Title: 3 beta-hydroxysteroid dehydrogenase/Delta 5-->4-isomerase (HSD3B), Bos taurus

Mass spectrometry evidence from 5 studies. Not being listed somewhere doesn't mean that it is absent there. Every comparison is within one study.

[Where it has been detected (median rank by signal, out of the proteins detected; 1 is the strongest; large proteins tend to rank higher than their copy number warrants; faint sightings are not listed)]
* corpus luteum  rank 22 of 1700 (1 study)
* granulosa cells  rank 620 of 4100 (1 study)
* MDBK cells  rank 1000 of 3100 (1 study)
* MDBK cells (Bos taurus with Caprine alphaherpesvirus 1)  rank 1100 of 3100 (1 study)
* cumulus cells  rank 1200 of 2100 (1 study)
* testis  rank 1800 of 4400 (1 study)